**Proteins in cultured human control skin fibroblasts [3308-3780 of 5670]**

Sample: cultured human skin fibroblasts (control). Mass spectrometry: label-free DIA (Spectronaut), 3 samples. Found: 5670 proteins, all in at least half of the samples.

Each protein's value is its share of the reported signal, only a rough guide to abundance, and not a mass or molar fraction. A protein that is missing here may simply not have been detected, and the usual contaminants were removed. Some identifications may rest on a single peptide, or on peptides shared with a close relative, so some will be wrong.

rank	gene_name	protein_name	amount (ppm)
3308	NDFIP1	NEDD4 family-interacting protein 1	20
3309	RETSAT	All-trans-retinol 13,14-reductase	20
3310	IPO13	Importin-13	20
3311	MRPS18A	Large ribosomal subunit protein mL66	20
3312	TRIM22	E3 ubiquitin-protein ligase TRIM22	20
3313	SMARCA2	SWI/SNF-related matrix-associated actin-dependent regulator of chromatin subfamily A member 2	20
3314	BCKDK	Branched-chain alpha-ketoacid dehydrogenase kinase	20
3315	MAVS	Mitochondrial antiviral-signaling protein	20
3316	RNF2	E3 ubiquitin-protein ligase RING2	20
3317	GSTZ1	Maleylacetoacetate isomerase	20
3318	SLC30A5	Proton-coupled zinc antiporter SLC30A5	20
3319	HTRA2	Serine protease HTRA2, mitochondrial	20
3320	UNC119B	Protein unc-119 homolog B	20
3321	GOSR2	Golgi SNAP receptor complex member 2	20
3322	HDHD5	Haloacid dehalogenase-like hydrolase domain-containing 5	20
3323	PHYH	Phytanoyl-CoA dioxygenase, peroxisomal	20
3324	STRN4	Striatin-4	20
3325	TMEM38B	Trimeric intracellular cation channel type B	20
3326	LSM2	U6 snRNA-associated Sm-like protein LSm2	20
3327	RETREG2	Reticulophagy regulator 2	20
3328	PICALM	Phosphatidylinositol-binding clathrin assembly protein	20
3329	SLC2A3	Solute carrier family 2, facilitated glucose transporter member 3	20
3330	DNTTIP2	Deoxynucleotidyltransferase terminal-interacting protein 2	20
3331	PTGFRN	Prostaglandin F2 receptor negative regulator	20
3332	FOXK2	Forkhead box protein K2	20
3333	SNX11	Sorting nexin-11	20
3334	GALNT1	Polypeptide N-acetylgalactosaminyltransferase 1	20
3335	GPAT4	Glycerol-3-phosphate acyltransferase 4	20
3336	GNA13	Guanine nucleotide-binding protein subunit alpha-13	20
3337	ANO6	Anoctamin-6	20
3338	KCMF1	E3 ubiquitin-protein ligase KCMF1	20
3339	SZRD1	SUZ RNA-binding domain-containing	20
3340	ABHD16A	Phosphatidylserine lipase ABHD16A	20
3341	B4GAT1	Beta-1,4-glucuronyltransferase 1	20
3342	COMMD9	COMM domain-containing protein 9	19
3343	CD46	Membrane cofactor protein	19
3344	C1QTNF5	Complement C1q tumor necrosis factor-related protein 5	19
3345	MLF2	Myeloid leukemia factor 2	19
3346	BRD4	Bromodomain-containing protein 4	19
3347	RBFOX2	RNA binding protein fox-1 homolog 2	19
3348	RTL8C	Retrotransposon Gag-like protein 8C	19
3349	MCTS1	Malignant T-cell-amplified sequence 1	19
3350	BOP1	Ribosome biogenesis protein BOP1	19
3351	CASP6	Caspase-6	19
3352	FAM180A	Protein FAM180A	19
3353	KLHDC4	Kelch domain-containing protein 4	19
3354	PIGW	Glucosaminyl-phosphatidylinositol-acyltransferase PIGW	19
3355	MACIR	Macrophage immunometabolism regulator	19
3356	PTPRK	Receptor-type tyrosine-protein phosphatase kappa	19
3357	GPATCH8	G patch domain-containing protein 8	19
3358	RANBP9	Ran-binding protein 9	19
3359	CHTOP	Chromatin target of PRMT1 protein	19
3360	AP4S1	AP-4 complex subunit sigma-1	19
3361	CCZ1B/CCZ1	Vacuolar fusion protein CCZ1 homolog B	19
3362	NT5DC3	5'-nucleotidase domain-containing protein 3	19
3363	PDXP	Chronophin	19
3364	TRIM21	E3 ubiquitin-protein ligase TRIM21	19
3365	TRMT5	tRNA (guanine(37)-N(1))-methyltransferase	19
3366	ANXA13	Annexin A13	19
3367	CSNK1D	Casein kinase I isoform delta	19
3368	NELFCD	Negative elongation factor C/D	19
3369	DOHH	Deoxyhypusine hydroxylase	19
3370	PHYHD1	Phytanoyl-CoA dioxygenase domain-containing protein 1	19
3371	DHRSX	Polyprenol dehydrogenase	19
3372	BCS1L	Mitochondrial chaperone BCS1	19
3373	LZTFL1	Leucine zipper transcription factor-like protein 1	19
3374	DIRAS1	GTP-binding protein Di-Ras1	19
3375	TOR3A	Torsin-3A	19
3376	COL4A2	Collagen alpha-2(IV) chain	19
3377	TKFC	Triokinase/FMN cyclase	19
3378	SLC67A1	Solute carrier family 67 member A1	19
3379	PLSCR1	Phospholipid scramblase 1	19
3380	CFAP410	Cilia- and flagella-associated protein 410	19
3381	TRMT1L	tRNA (guanine(27)-N(2))-dimethyltransferase	19
3382	MFN1	Mitofusin-1	19
3383	SAP30BP	SAP30-binding protein	19
3384	ACBD6	Acyl-CoA-binding domain-containing protein 6	19
3385	SLC9A7	Sodium/hydrogen exchanger 7	19
3386	ARAP1	Arf-GAP with Rho-GAP domain, ANK repeat and PH domain-containing protein 1	19
3387	ITCH	E3 ubiquitin-protein ligase Itchy homolog	19
3388	SNX30	Sorting nexin-30	19
3389	SLC9A1	Sodium/hydrogen exchanger 1	19
3390	MED8	Mediator of RNA polymerase II transcription subunit 8	19
3391	SLC31A1	High affinity copper uptake protein 1	19
3392	COIL	Coilin	19
3393	STRN3	Striatin-3	19
3394	PHLDA1	Pleckstrin homology-like domain family A member 1	19
3395	MSH2	DNA mismatch repair protein Msh2	19
3396	ILKAP	Integrin-linked kinase-associated serine/threonine phosphatase 2C	19
3397	ACSF2	Medium-chain acyl-CoA ligase ACSF2, mitochondrial	19
3398	INPP4B	Inositol polyphosphate 4-phosphatase type II	19
3399	ACADS	Short-chain specific acyl-CoA dehydrogenase, mitochondrial	19
3400	GCAT	2-amino-3-ketobutyrate coenzyme A ligase, mitochondrial	19
3401	EXOSC3	Exosome complex component RRP40	19
3402	SMC5	Structural maintenance of chromosomes protein 5	19
3403	TUSC2	Tumor suppressor candidate 2	19
3404	IMMT	MICOS complex subunit MIC60	19
3405	CHKB	Choline/ethanolamine kinase	19
3406	PPP6R2	Serine/threonine-protein phosphatase 6 regulatory subunit 2	19
3407	NADSYN1	Glutamine-dependent NAD(+) synthetase	19
3408	CWC27	Spliceosome-associated protein CWC27 homolog	19
3409	UBASH3B	Ubiquitin-associated and SH3 domain-containing protein B	19
3410	SLX9	Ribosome biogenesis protein SLX9 homolog	19
3411	RNASEH2A	Ribonuclease H2 subunit A	19
3412	PHETA2	Sesquipedalian-2	19
3413	TSC22D4	TSC22 domain family protein 4	19
3414	MGAT4B	Alpha-1,3-mannosyl-glycoprotein 4-beta-N-acetylglucosaminyltransferase B	19
3415	WASHC2A	WASH complex subunit 2A	19
3416	TIMM29	Mitochondrial import inner membrane translocase subunit Tim29	19
3417	COPS8	COP9 signalosome complex subunit 8	19
3418	AMZ2	Archaemetzincin-2	19
3419	CHIC2	Cysteine-rich hydrophobic domain-containing protein 2	19
3420	EARS2	Nondiscriminating glutamyl-tRNA synthetase EARS2, mitochondrial	19
3421	TNFRSF10B	Tumor necrosis factor receptor superfamily member 10B	19
3422	GREM2	Gremlin-2	19
3423	AKAP10	A-kinase anchor protein 10, mitochondrial	19
3424	GRK2	Beta-adrenergic receptor kinase 1	19
3425	CDC123	Translation initiation factor eIF2 assembly protein	19
3426	MRPL20	Large ribosomal subunit protein bL20m	19
3427	RABEP1	Rab GTPase-binding effector protein 1	19
3428	PEX16	Peroxisomal membrane protein PEX16	19
3429	TAOK1	Serine/threonine-protein kinase TAO1	19
3430	CDK1	Cyclin-dependent kinase 1	19
3431	UAP1	UDP-N-acetylhexosamine pyrophosphorylase	19
3432	BORCS6	BLOC-1-related complex subunit 6	19
3433	ARHGAP10	Rho GTPase-activating protein 10	19
3434	LAMTOR2	Ragulator complex protein LAMTOR2	19
3435	PUDP	Pseudouridine-5'-phosphatase	19
3436	ACOX1	Peroxisomal acyl-coenzyme A oxidase 1	19
3437	STXBP1	Syntaxin-binding protein 1	19
3438	MT-CO3	Cytochrome c oxidase subunit 3	18
3439	SLTM	SAFB-like transcription modulator	18
3440	TGFBRAP1	Transforming growth factor-beta receptor-associated protein 1	18
3441	KDELR2	ER lumen protein-retaining receptor 2	18
3442	CARS1	Cysteine--tRNA ligase, cytoplasmic	18
3443	GTF2B	Transcription initiation factor IIB	18
3444	STX4	Syntaxin-4	18
3445	RCL1	RNA 3'-terminal phosphate cyclase-like protein	18
3446	RBM28	RNA-binding protein 28	18
3447	RAB30	Ras-related protein Rab-30	18
3448	UBE2Q1	Ubiquitin-conjugating enzyme E2 Q1	18
3449	GFPT2	Glutamine--fructose-6-phosphate aminotransferase [isomerizing] 2	18
3450	POLR2G	DNA-directed RNA polymerase II subunit RPB7	18
3451	CCDC25	Coiled-coil domain-containing protein 25	18
3452	THOC7	THO complex subunit 7	18
3453	PTPRA	Receptor-type tyrosine-protein phosphatase alpha	18
3454	NOSIP	Nitric oxide synthase-interacting protein	18
3455	TPST1	Protein-tyrosine sulfotransferase 1	18
3456	RIOK1	Serine/threonine-protein kinase RIO1	18
3457	GPD2	Glycerol-3-phosphate dehydrogenase, mitochondrial	18
3458	TUBGCP2	Gamma-tubulin complex component 2	18
3459	MASP1	Mannan-binding lectin serine protease 1	18
3460	VPS51	Vacuolar protein sorting-associated protein 51 homolog	18
3461	C17orf75	Protein Njmu-R1	18
3462	INPPL1	Phosphatidylinositol 3,4,5-trisphosphate 5-phosphatase 2	18
3463	MED15	Mediator of RNA polymerase II transcription subunit 15	18
3464	ACOX2	Peroxisomal acyl-coenzyme A oxidase 2	18
3465	TNFRSF11B	Tumor necrosis factor receptor superfamily member 11B	18
3466	CTDP1	RNA polymerase II subunit A C-terminal domain phosphatase	18
3467	JUP	Junction plakoglobin	18
3468	DIS3L2	DIS3-like exonuclease 2	18
3469	NKIRAS1	NF-kappa-B inhibitor-interacting Ras-like protein 1	18
3470	BRAF	Serine/threonine-protein kinase B-raf	18
3471	GPT2	Alanine aminotransferase 2	18
3472	SNX27	Sorting nexin-27	18
3473	GGCX	Vitamin K-dependent gamma-carboxylase	18
3474	ABCD4	Lysosomal cobalamin transporter ABCD4	18
3475	PBLD	Phenazine biosynthesis-like domain-containing protein	18
3476	PSMD12	26S proteasome non-ATPase regulatory subunit 12	18
3477	NEK6	Serine/threonine-protein kinase Nek6	18
3478	TMEM47	Transmembrane protein 47	18
3479	TLK2	Serine/threonine-protein kinase tousled-like 2	18
3480	RSRC2	Arginine/serine-rich coiled-coil protein 2	18
3481	PCCB	Propionyl-CoA carboxylase beta chain, mitochondrial	18
3482	MDFIC	MyoD family inhibitor domain-containing protein	18
3483	BET1L	BET1-like protein	18
3484	SEC11C	Signal peptidase complex catalytic subunit SEC11C	18
3485	TTI1	TELO2-interacting protein 1 homolog	18
3486	WDR41	WD repeat-containing protein 41	18
3487	SCD5	Stearoyl-CoA desaturase 5	18
3488	ESYT1	Extended synaptotagmin-1	18
3489	NCOA7	Nuclear receptor coactivator 7	18
3490	PTGES	Prostaglandin E synthase	18
3491	CDC34	Ubiquitin-conjugating enzyme E2 R1	18
3492	MICAL3	[F-actin]-monooxygenase MICAL3	18
3493	ATG2A	Autophagy-related protein 2 homolog A	18
3494	FAM210B	Protein FAM210B, mitochondrial	18
3495	DDX19A	ATP-dependent RNA helicase DDX19A	18
3496	NDUFAF5	Arginine-hydroxylase NDUFAF5, mitochondrial	18
3497	TBC1D10A	TBC1 domain family member 10A	18
3498	COMMD1	COMM domain-containing protein 1	18
3499	NLE1	Notchless protein homolog 1	18
3500	ATE1	Arginyl-tRNA--protein transferase 1	18
3501	USP11	Ubiquitin carboxyl-terminal hydrolase 11	18
3502	AGTRAP	Type-1 angiotensin II receptor-associated protein	18
3503	KDM3B	Lysine-specific demethylase 3B	18
3504	EML3	Echinoderm microtubule-associated protein-like 3	18
3505	MALT1	Mucosa-associated lymphoid tissue lymphoma translocation protein 1	18
3506	TIMM21	Mitochondrial import inner membrane translocase subunit Tim21	18
3507	PLEKHF2	Pleckstrin homology domain-containing family F member 2	18
3508	AIFM2	Ferroptosis suppressor protein 1	18
3509	TRIM26	Tripartite motif-containing protein 26	18
3510	MICU2	Calcium uptake protein 2, mitochondrial	18
3511	APOE	Apolipoprotein E	18
3512	PTGR2	Prostaglandin reductase 2	18
3513	SMAP	Small acidic protein	18
3514	RPS4Y1	Small ribosomal subunit protein eS4, Y isoform 1	18
3515	RBCK1	RanBP-type and C3HC4-type zinc finger-containing protein 1	18
3516	BCAS2	Pre-mRNA-splicing factor SPF27	18
3517	NRF1	Nuclear respiratory factor 1	18
3518	LARP1	La-related protein 1	18
3519	BPTF	Nucleosome-remodeling factor subunit BPTF	18
3520	DBR1	Lariat debranching enzyme	18
3521	ASF1A	Histone chaperone ASF1A	18
3522	TRMT1	tRNA (guanine(26)-N(2))-dimethyltransferase	18
3523	GLIPR1	Glioma pathogenesis-related protein 1	18
3524	THBS3	Thrombospondin-3	18
3525	STK24	Serine/threonine-protein kinase 24	18
3526	TFIP11	Tuftelin-interacting protein 11	18
3527	TRIR	Telomerase RNA component interacting RNase	18
3528	CAPN7	Calpain-7	18
3529	SYVN1	E3 ubiquitin-protein ligase synoviolin	18
3530	ZYX	Zyxin	18
3531	UBE2L3	Ubiquitin-conjugating enzyme E2 L3	18
3532	iRT-Kit_WR_g		17
3533	ATP6AP2	Renin receptor	17
3534	STK17A	Serine/threonine-protein kinase 17A	17
3535	ITM2B	Integral membrane protein 2B	17
3536	Mgu	Uroporphyrinogen-III synthase	17
3537	DCUN1D5	DCN1-like protein 5	17
3538	WDR37	WD repeat-containing protein 37	17
3539	THG1L	Probable tRNA(His) guanylyltransferase	17
3540	YBX3	Y-box-binding protein 3	17
3541	POLR1F	DNA-directed RNA polymerase I subunit RPA43	17
3542	GORASP2	Golgi reassembly-stacking protein 2	17
3543	NMI	N-myc-interactor	17
3544	TXNL4A	Thioredoxin-like protein 4A	17
3545	TFE3	Transcription factor E3	17
3546	SPRYD7	SPRY domain-containing protein 7	17
3547	RRP12	RRP12-like protein	17
3548	ACTL6A	Actin-like protein 6A	17
3549	LAMTOR5	Ragulator complex protein LAMTOR5	17
3550	TOR1AIP1	Torsin-1A-interacting protein 1	17
3551	CLASP2	CLIP-associating protein 2	17
3552	MTHFS	5-formyltetrahydrofolate cyclo-ligase	17
3553	PDGFRA	Platelet-derived growth factor receptor alpha	17
3554	CORO2B	Coronin-2B	17
3555	TOX4	TOX high mobility group box family member 4	17
3556	GALNT6	Polypeptide N-acetylgalactosaminyltransferase 6	17
3557	CPNE2	Copine-2	17
3558	VPS41	Vacuolar protein sorting-associated protein 41 homolog	17
3559	RRP15	RRP15-like protein	17
3560	ATG7	Ubiquitin-like modifier-activating enzyme ATG7	17
3561	PTPRG	Receptor-type tyrosine-protein phosphatase gamma	17
3562	SRPK1	SRSF protein kinase 1	17
3563	QRICH1	Transcriptional regulator QRICH1	17
3564	MCOLN1	Mucolipin-1	17
3565	EYA3	Protein phosphatase EYA3	17
3566	WASF3	Actin-binding protein WASF3	17
3567	MYD88	Myeloid differentiation primary response protein MyD88	17
3568	DDX52	Probable ATP-dependent RNA helicase DDX52	17
3569	NUDT10/NUDT11	Diphosphoinositol polyphosphate phosphohydrolase 3-alpha	17
3570	MTMR9	Myotubularin-related protein 9	17
3571	CALHM5	Calcium homeostasis modulator protein 5	17
3572	PHAX	Phosphorylated adapter RNA export protein	17
3573	SEPTIN8	Septin-8	17
3574	NCBP3	Nuclear cap-binding protein subunit 3	17
3575	POLR1G	DNA-directed RNA polymerase I subunit RPA34	17
3576	PAMR1	Inactive serine protease PAMR1	17
3577	PTDSS1	Phosphatidylserine synthase 1	17
3578	VDAC2	Non-selective voltage-gated ion channel VDAC2	17
3579	ZDHHC17	Palmitoyltransferase ZDHHC17	17
3580	PPWD1	Peptidylprolyl isomerase domain and WD repeat-containing protein 1	17
3581	OBSL1	Obscurin-like protein 1	17
3582	UTP25	U3 small nucleolar RNA-associated protein 25 homolog	17
3583	DNAJC21	DnaJ homolog subfamily C member 21	17
3584	GTPBP10	GTP-binding protein 10	17
3585	IMPDH1	Inosine-5'-monophosphate dehydrogenase 1	17
3586	BLOC1S2	Biogenesis of lysosome-related organelles complex 1 subunit 2	17
3587	MRPS16	Small ribosomal subunit protein bS16m	17
3588	WDR7	WD repeat-containing protein 7	17
3589	TMEM147	BOS complex subunit TMEM147	17
3590	EVL	Ena/VASP-like protein	17
3591	TMEM200A	Transmembrane protein 200A	17
3592	VTI1B	Vesicle transport through interaction with t-SNAREs homolog 1B	17
3593	MCEE	Methylmalonyl-CoA epimerase, mitochondrial	17
3594	REPS1	RalBP1-associated Eps domain-containing protein 1	17
3595	AGO1	Protein argonaute-1	17
3596	MRPL48	Large ribosomal subunit protein mL48	17
3597	CASC3	Protein CASC3	17
3598	WDR75	WD repeat-containing protein 75	17
3599	NDUFB8	NADH dehydrogenase [ubiquinone] 1 beta subcomplex subunit 8, mitochondrial	17
3600	RNF14	E3 ubiquitin-protein ligase RNF14	17
3601	TMED8	Protein TMED8	17
3602	TRIM28	Transcription intermediary factor 1-beta	17
3603	TSEN34	tRNA-splicing endonuclease subunit Sen34	17
3604	BTAF1	TATA-binding protein-associated factor 172	17
3605	STX3	Syntaxin-3	17
3606	COX7A1	Cytochrome c oxidase subunit 7A1, mitochondrial	17
3607	FRMD4A	FERM domain-containing protein 4A	17
3608	UBAC1	Ubiquitin-associated domain-containing protein 1	17
3609	AVL9	Late secretory pathway protein AVL9 homolog	17
3610	MPHOSPH8	M-phase phosphoprotein 8	17
3611	WDR45B	WD repeat domain phosphoinositide-interacting protein 3	17
3612	LYPLA2	Acyl-protein thioesterase 2	17
3613	SLC35A4	SLC35A4 upstream open reading frame protein	17
3614	ITPA	Inosine triphosphate pyrophosphatase	17
3615	NCAPH	Condensin complex subunit 2	17
3616	DHX38	Pre-mRNA-splicing factor ATP-dependent RNA helicase PRP16	17
3617	TTPAL	Alpha-tocopherol transfer protein-like	16
3618	EMC3	ER membrane protein complex subunit 3	16
3619	CROCC	Rootletin	16
3620	NMRK1	Nicotinamide riboside kinase 1	16
3621	PODN	Podocan	16
3622	SMC2	Structural maintenance of chromosomes protein 2	16
3623	ATF6B	Cyclic AMP-dependent transcription factor ATF-6 beta	16
3624	SAMD9	Sterile alpha motif domain-containing protein 9	16
3625	KCNK2	Potassium channel subfamily K member 2	16
3626	UBA3	NEDD8-activating enzyme E1 catalytic subunit	16
3627	ENDOG	Endonuclease G, mitochondrial	16
3628	SLC6A9	Sodium- and chloride-dependent glycine transporter 1	16
3629	EFEMP2	EGF-containing fibulin-like extracellular matrix protein 2	16
3630	SH2D5	SH2 domain-containing protein 5	16
3631	MBOAT2	Membrane-bound glycerophospholipid O-acyltransferase 2	16
3632	GTF2A2	Transcription initiation factor IIA subunit 2	16
3633	NACC1	Nucleus accumbens-associated protein 1	16
3634	COX16	Cytochrome c oxidase assembly protein COX16 homolog, mitochondrial	16
3635	SESTD1	SEC14 domain and spectrin repeat-containing protein 1	16
3636	PDE5A	cGMP-specific 3',5'-cyclic phosphodiesterase	16
3637	FLRT2	Leucine-rich repeat transmembrane protein FLRT2	16
3638	COQ5	2-methoxy-6-polyprenyl-1,4-benzoquinol methylase, mitochondrial	16
3639	GTF3C4	General transcription factor 3C polypeptide 4	16
3640	SLC26A11	Sodium-independent sulfate anion transporter	16
3641	WRNIP1	ATPase WRNIP1	16
3642	NELFB	Negative elongation factor B	16
3643	FAM118B	Protein FAM118B	16
3644	PTPRF	Receptor-type tyrosine-protein phosphatase F	16
3645	CAMK2G	Calcium/calmodulin-dependent protein kinase type II subunit gamma	16
3646	KTI12	Protein KTI12 homolog	16
3647	MAEA	E3 ubiquitin-protein transferase MAEA	16
3648	UBL3	Ubiquitin-like protein 3	16
3649	NLRX1	NLR family member X1	16
3650	SLC12A9	Solute carrier family 12 member 9	16
3651	KIF3A	Kinesin-like protein KIF3A	16
3652	CPT1A	Carnitine O-palmitoyltransferase 1, liver isoform	16
3653	NUP93	Nuclear pore complex protein Nup93	16
3654	FAM219A	Protein FAM219A	16
3655	FBLN2	Fibulin-2	16
3656	KIAA1191	Putative monooxygenase p33MONOX	16
3657	ARMC9	LisH domain-containing protein ARMC9	16
3658	RIN1	Ras and Rab interactor 1	16
3659	NPEPL1	Probable aminopeptidase NPEPL1	16
3660	SESN2	Sestrin-2	16
3661	TMEM67	Meckelin	16
3662	PEX12	Peroxisome assembly protein 12	16
3663	LMF1	Lipase maturation factor 1	16
3664	C4A	Complement C4-A	16
3665	RNF13	E3 ubiquitin-protein ligase RNF13	16
3666	USE1	Vesicle transport protein USE1	16
3667	SLC38A1	Sodium-coupled neutral amino acid symporter 1	16
3668	ERCC3	General transcription and DNA repair factor IIH helicase/translocase subunit XPB	16
3669	POMK	Protein O-mannose kinase	16
3670	AP3M2	AP-3 complex subunit mu-2	16
3671	MSRB3	Methionine-R-sulfoxide reductase B3	16
3672	CYTH3	Cytohesin-3	16
3673	CEP170B	Centrosomal protein of 170 kDa protein B	16
3674	MCCC2	Methylcrotonoyl-CoA carboxylase beta chain, mitochondrial	16
3675	LIX1L	LIX1-like protein	16
3676	NCOA4	Nuclear receptor coactivator 4	16
3677	GPR180	Integral membrane protein GPR180	16
3678	SUOX	Sulfite oxidase, mitochondrial	16
3679	RBM4B	RNA-binding protein 4B	16
3680	INTS13	Integrator complex subunit 13	16
3681	CHURC1	Protein Churchill	16
3682	LPCAT4	Lysophospholipid acyltransferase LPCAT4	16
3683	OSBPL5	Oxysterol-binding protein-related protein 5	16
3684	CFAP298	Cilia- and flagella-associated protein 298	16
3685	IRS2	Insulin receptor substrate 2	16
3686	AGPAT5	1-acyl-sn-glycerol-3-phosphate acyltransferase epsilon	16
3687	INPP5K	Inositol polyphosphate 5-phosphatase K	16
3688	MTMR10	Myotubularin-related protein 10	16
3689	PDRG1	p53 and DNA damage-regulated protein 1	16
3690	CARNMT1	Carnosine N-methyltransferase	16
3691	KNOP1	Lysine-rich nucleolar protein 1	16
3692	USP4	Ubiquitin carboxyl-terminal hydrolase 4	16
3693	PDGFC	Platelet-derived growth factor C	16
3694	C5orf22	UPF0489 protein C5orf22	16
3695	TAF6	Transcription initiation factor TFIID subunit 6	16
3696	CGGBP1	CGG triplet repeat-binding protein 1	16
3697	MRPL35	Large ribosomal subunit protein bL35m	16
3698	CENPB	Major centromere autoantigen B	16
3699	TTC4	Tetratricopeptide repeat protein 4	16
3700	LZTR1	Leucine-zipper-like transcriptional regulator 1	16
3701	RANBP6	Ran-binding protein 6	16
3702	UBE2J1	Ubiquitin-conjugating enzyme E2 J1	16
3703	IPO11	Importin-11	16
3704	SIRT3	NAD-dependent protein deacetylase sirtuin-3, mitochondrial	16
3705	DNAJC17	DnaJ homolog subfamily C member 17	16
3706	UPF3B	Regulator of nonsense transcripts 3B	16
3707	NF1	Neurofibromin	16
3708	IRAK4	Interleukin-1 receptor-associated kinase 4	16
3709	IGFBP4	Insulin-like growth factor-binding protein 4	16
3710	EXOC6B	Exocyst complex component 6B	16
3711	PRCC	Proline-rich protein PRCC	16
3712	ABCB10	ATP-binding cassette sub-family B member 10, mitochondrial	16
3713	ATG4B	Cysteine protease ATG4B	16
3714	TRPT1	tRNA 2'-phosphotransferase 1	16
3715	SMARCD3	SWI/SNF-related matrix-associated actin-dependent regulator of chromatin subfamily D member 3	16
3716	HEXIM1	Protein HEXIM1	16
3717	RAF1	RAF proto-oncogene serine/threonine-protein kinase	16
3718	CLCC1	Chloride channel CLIC-like protein 1	16
3719	METTL16	RNA N(6)-adenosine-methyltransferase METTL16	16
3720	MRI1	Methylthioribose-1-phosphate isomerase	16
3721	SLC20A2	Sodium-dependent phosphate transporter 2	16
3722	CDC40	Pre-mRNA-processing factor 17	16
3723	TM7SF3	Transmembrane 7 superfamily member 3	16
3724	MIOS	GATOR2 complex protein MIOS	16
3725	SERPINF1	Pigment epithelium-derived factor	16
3726	NUP188	Nucleoporin NUP188	16
3727	YTHDC1	YTH domain-containing protein 1	16
3728	TMEM201	Transmembrane protein 201	16
3729	HLCS	Biotin--protein ligase	16
3730	GTF2E1	General transcription factor IIE subunit 1	16
3731	ABHD4	(Lyso)-N-acylphosphatidylethanolamine lipase	16
3732	TDRD7	Tudor domain-containing protein 7	16
3733	F8A1	40-kDa huntingtin-associated protein	16
3734	RPS6KC1	Ribosomal protein S6 kinase delta-1	15
3735	C9orf78	Splicing factor C9orf78	15
3736	PSG5	Pregnancy-specific beta-1-glycoprotein 5	15
3737	RPS6KA4	Ribosomal protein S6 kinase alpha-4	15
3738	SPON2	Spondin-2	15
3739	MIER1	Mesoderm induction early response protein 1	15
3740	FBLN5	Fibulin-5	15
3741	SMG8	Nonsense-mediated mRNA decay factor SMG8	15
3742	GALNT4	Polypeptide N-acetylgalactosaminyltransferase 4	15
3743	TIMM17B	Mitochondrial import inner membrane translocase subunit Tim17-B	15
3744	HSF1	Heat shock factor protein 1	15
3745	MROH1	Maestro heat-like repeat-containing protein family member 1	15
3746	PHKG2	Phosphorylase b kinase gamma catalytic chain, liver/testis isoform	15
3747	GTF2E2	Transcription initiation factor IIE subunit beta	15
3748	NTN4	Netrin-4	15
3749	FASTKD2	FAST kinase domain-containing protein 2, mitochondrial	15
3750	MADD	MAP kinase-activating death domain protein	15
3751	GOLGA4	Golgin subfamily A member 4	15
3752	RAC3	Ras-related C3 botulinum toxin substrate 3	15
3753	SLC25A32	Solute carrier family 25 member 32	15
3754	MLLT1	Protein ENL	15
3755	TXNDC15	Thioredoxin domain-containing protein 15	15
3756	NCKIPSD	NCK-interacting protein with SH3 domain	15
3757	TENM2	Teneurin-2	15
3758	OTUD6B	Deubiquitinase OTUD6B	15
3759	ANKZF1	tRNA endonuclease ANKZF1	15
3760	PIP4K2B	Phosphatidylinositol 5-phosphate 4-kinase type-2 beta	15
3761	SLC2A6	Solute carrier family 2, facilitated glucose transporter member 6	15
3762	SCO2	Protein SCO2 homolog, mitochondrial	15
3763	RNF25	E3 ubiquitin-protein ligase RNF25	15
3764	GLE1	mRNA export factor GLE1	15
3765	PPP1R12C	Protein phosphatase 1 regulatory subunit 12C	15
3766	HPS6	BLOC-2 complex member HPS6	15
3767	DNLZ	DNL-type zinc finger protein	15
3768	SEPHS2	Selenide, water dikinase 2	15
3769	AHCYL1	S-adenosylhomocysteine hydrolase-like protein 1	15
3770	LONP2	Lon protease homolog 2, peroxisomal	15
3771	AGPAT4	1-acyl-sn-glycerol-3-phosphate acyltransferase delta	15
3772	GALNT11	Polypeptide N-acetylgalactosaminyltransferase 11	15
3773	SLC7A6	Y+L amino acid transporter 2	15
3774	JUND	Transcription factor JunD	15
3775	GATB	Glutamyl-tRNA(Gln) amidotransferase subunit B, mitochondrial	15
3776	OSBPL1A	Oxysterol-binding protein-related protein 1	15
3777	DCP1A	mRNA-decapping enzyme 1A	15
3778	ABT1	Activator of basal transcription 1	15
3779	ORMDL3	ORM1-like protein 3	15
3780	NT5C3B	7-methylguanosine phosphate-specific 5'-nucleotidase	15